Os08g0447000 (D-3-phosphoglycerate dehydrogenase), Oryza sativa [Q6ZAA5]

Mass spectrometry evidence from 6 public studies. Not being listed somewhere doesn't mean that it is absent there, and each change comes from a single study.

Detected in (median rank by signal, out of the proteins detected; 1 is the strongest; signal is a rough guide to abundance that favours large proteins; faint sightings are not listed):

- leaf — no. 460 of 7500 (3 studies, 240 to 1600)
- shoot (Oryza sativa with Rhizoctonia solani) — no. 860 of 4300 (1 study)
- shoot — no. 920 of 4300 (1 study)
- seedling — no. 1100 of 4200 (1 study)
- cultured cells — no. 950 of 1900 (1 study)
- seed — no. 2400 of 6000 (1 study)

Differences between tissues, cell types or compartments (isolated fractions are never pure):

- seed vs leaf [Oryza sativa]: 12× lower (n=3)